Effect of 10 µM iron on secreted enterobactin of non-pathogenic Escherichia coli K-12 MG1655

The laboratory strain MG1655 (E. coli K-12) was grown for 18 hours in M63 minimal medium, with or without 10 µM added ferric chloride. Siderophores were then extracted from the culture supernatants and measured by LC-MS. Unlike uropathogenic strains, K-12 makes only the catecholate siderophore enterobactin, whose synthesis is repressed by iron through the Fur regulator. Ferric chloride was also added during extraction, so both free and iron-bound enterobactin were measured.

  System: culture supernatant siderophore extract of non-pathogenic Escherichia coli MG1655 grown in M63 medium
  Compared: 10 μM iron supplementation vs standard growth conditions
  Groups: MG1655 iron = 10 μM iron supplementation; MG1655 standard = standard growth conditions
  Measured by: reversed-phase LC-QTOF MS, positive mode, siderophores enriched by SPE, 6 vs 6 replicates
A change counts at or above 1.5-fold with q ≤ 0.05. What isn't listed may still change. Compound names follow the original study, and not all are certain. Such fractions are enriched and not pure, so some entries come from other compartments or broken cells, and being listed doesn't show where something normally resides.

Of 2 compounds tested, 1 was higher and 1 lower in “MG1655 iron” than in “MG1655 standard”.

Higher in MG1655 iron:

| molecule | fold |
| --- | --- |
| Enterobactin-Fe | 1.9-fold |

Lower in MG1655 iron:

| compound | fold |
| --- | --- |
| Enterobactin | 5.2-fold |

Free enterobactin falls 5.2-fold with added iron, which fits Fur-mediated repression. The iron-bound form rises 1.9-fold, likely reflecting how much of the secreted siderophore is already complexed with iron.